**Homo sapiens UPF0600 protein C5orf51 (C5orf51)**

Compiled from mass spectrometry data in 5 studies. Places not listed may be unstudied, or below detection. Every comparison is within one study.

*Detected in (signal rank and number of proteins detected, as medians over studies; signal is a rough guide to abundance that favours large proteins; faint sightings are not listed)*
* neural progenitor cells — rank 2500 of 4900 (2 studies, 1200 to 3700)
* NALM-6 cells — rank 3300 of 8100 (1 study)
* brain microvascular endothelial cells — rank 2700 of 4900 (1 study)

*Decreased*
* primary human brain microvascular endothelial cells expanded in culture; 100 µM paraquat (24 h) vs untreated: 14× (n=3)
* pancreatic cells differentiated in vitro from human embryonic stem cell line HUES8; day 59 duct-like organoids vs day 13 pancreatic progenitors: 1.5× (n=3)